alh-6 Multifunctional fusion protein in Caenorhabditis elegans

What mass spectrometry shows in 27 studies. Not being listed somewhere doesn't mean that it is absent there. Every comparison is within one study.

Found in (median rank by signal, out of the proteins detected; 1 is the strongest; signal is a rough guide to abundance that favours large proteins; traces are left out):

  dauer larva; rank 300 of 3100 (1 study)
  young adult; rank 460 of 5200 (2 studies, 360 to 570)
  whole animal; rank 530 of 4700 (4 studies, 210 to 600)
  whole body; rank 490 of 3300 (8 studies, middle half 420 to 560)
  whole organism; rank 630 of 4100 (6 studies, 410 to 900)
  larva; rank 640 of 3300 (1 study)
  L4 larva; rank 550 of 1700 (1 study)
  whole worm; rank 640 of 1400 (1 study)
  adult worm; rank 880 of 2100 (1 study)
  gonad; rank 1000 of 2500 (1 study)

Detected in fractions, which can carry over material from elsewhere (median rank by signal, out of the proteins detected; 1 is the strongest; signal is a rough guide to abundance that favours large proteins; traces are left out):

  whole-animal lysate, insoluble fraction; rank 160 of 2700 (1 study)
  whole animal, insoluble fraction; rank 320 of 3900 (1 study)
  whole-animal lysate, soluble fraction; rank 660 of 4000 (1 study)

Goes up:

  adult day 5 vs adult day 1, in single whole adult Caenorhabditis elegans worms: 1.5-fold (n=11)

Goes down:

  L3 larvae (exiting dauer) vs dauer larvae, in whole daf-2(e1370) mutant Caenorhabditis elegans larvae: 3.3-fold (n=3)
  day 6 vs day 0, wild type, in insoluble protein aggregates from Caenorhabditis elegans: 1.7-fold (n=3)
  added Sip1 vs no added chaperone, in soluble fraction of lysate from non-synchronized hsp-17 deletion Caenorhabditis elegans heated at 37 °C: 2-fold (n=4)
  added Sip1 vs no added chaperone, in insoluble fraction of lysate from non-synchronized hsp-17 deletion Caenorhabditis elegans heated at 37 °C: 2-fold (n=4)
  day 15 vs day 1 of adulthood, wild type, in whole adult C. elegans worms: 1.6-fold (n=4)

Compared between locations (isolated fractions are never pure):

  gonad vs intestine, tissue pooled from five worms, in Caenorhabditis elegans: 12-fold higher (n=4)